Eicosanoic acid

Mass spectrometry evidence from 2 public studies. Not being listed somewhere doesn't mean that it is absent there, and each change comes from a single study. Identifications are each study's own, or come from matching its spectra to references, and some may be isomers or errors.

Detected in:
cultured cells (Staphylococcus aureus)	1 study
anther (Zea mays)	1 study

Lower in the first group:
VISA mutant 2 vs parent strain MM66, in cells of Staphylococcus aureus hVISA strain MM66: 1.5× (n=3)
VISA mutant 3 vs parent strain MM66, in cells of Staphylococcus aureus hVISA strain MM66: 2× (n=3)